Title: Mitotic deacetylase associated SANT domain protein (MIDEAS) in Sus scrofa

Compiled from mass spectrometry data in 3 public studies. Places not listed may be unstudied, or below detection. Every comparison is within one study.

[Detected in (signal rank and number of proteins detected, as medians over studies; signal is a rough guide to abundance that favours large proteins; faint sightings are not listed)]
- pancreatic ductal organoids [#3800 of 8300 (1 study)]
- lung [#3100 of 4600 (1 study)]
- lung [#4200 of 6100 (1 study)]